Title: Tap42 (LD07294p) in Drosophila melanogaster

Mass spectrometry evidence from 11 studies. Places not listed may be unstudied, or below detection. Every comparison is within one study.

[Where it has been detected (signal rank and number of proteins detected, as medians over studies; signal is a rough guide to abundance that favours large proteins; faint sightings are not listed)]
embryo	no. 540 of 1600 (1 study)
S2R+ cells	no. 1100 of 4200 (1 study)
testis	no. 2600 of 5700 (1 study)
head	no. 2800 of 5800 (2 studies, 2700 to 2900)
larva	no. 2700 of 5100 (2 studies, 2700 to 2800)
whole body	no. 2800 of 4900 (2 studies, 1700 to 4000)
prepupa	no. 3900 of 6900 (1 study)

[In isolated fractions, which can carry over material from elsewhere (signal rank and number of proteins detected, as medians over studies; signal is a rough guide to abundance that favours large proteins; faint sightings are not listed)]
L2-4 cells, chromatin	no. 520 of 3400 (1 study)
L2-4 cells, soluble nuclear extract	no. 640 of 3800 (1 study)
L2-4 cells, membranes	no. 840 of 3900 (1 study)
L2-4 cells, cytoplasm	no. 830 of 3300 (1 study)

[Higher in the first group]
P. entomophila infection (16 h) vs uninfected, in dissected guts of adult female Drosophila melanogaster: 1.8x (n=5)
salm knockdown vs wild type, in indirect flight muscles of adult Drosophila melanogaster: 2.4x (n=2)

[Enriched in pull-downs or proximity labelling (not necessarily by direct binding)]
Myc-GFP-Hakai long pull-down vs Myc-GFP alone, in GFP-trap pull-downs from Drosophila S2R+ cells: quantified only in Hakai long (n=2)
Myc-GFP-Hakai short pull-down vs Myc-GFP alone, in GFP-trap pull-downs from Drosophila S2R+ cells: quantified only in Hakai short (n=2)

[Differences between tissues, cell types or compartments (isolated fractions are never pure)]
jump muscle vs flight muscle, in Drosophila melanogaster: 1.5x higher (n=2)